**CELE_R02C2.7 DUF4440 domain-containing protein in Caenorhabditis elegans**

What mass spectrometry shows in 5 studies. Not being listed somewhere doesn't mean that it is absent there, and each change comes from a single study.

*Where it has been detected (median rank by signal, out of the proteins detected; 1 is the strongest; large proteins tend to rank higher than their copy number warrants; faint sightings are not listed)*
whole organism: rank 2500 of 4300 (2 studies, 1800 to 3300)
whole animal: rank 2800 of 4300 (1 study)

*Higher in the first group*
daf-2(e1370) vs wild type, both at day 15 of adulthood — whole adult C. elegans worms — 2.2x (n=4)
adult day 12 vs adult day 2, both control RNAi — whole adult Caenorhabditis elegans worms fed E. coli HT115 — 2.3x (n=5)
metformin (100 mM) vs untreated, in wild-type worms — whole wild-type Caenorhabditis elegans worms grown on E. coli — 1.9x (n=3)